# Coiled-coil domain-containing protein 75 (GPATCH11) in Gallus gallus

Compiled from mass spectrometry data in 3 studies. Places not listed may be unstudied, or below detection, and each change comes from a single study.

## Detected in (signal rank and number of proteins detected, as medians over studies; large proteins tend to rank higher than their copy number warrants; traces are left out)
- DT40 cells [rank 3300 of 6100 (1 study)]
- brain [rank 3300 of 6300 (1 study)]

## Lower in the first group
- day 6 vs day 1 of chondrogenic culture — chondrogenic micromass cultures from chicken embryonic limb bud chondroprogenitor cells — 1.6× (n=3)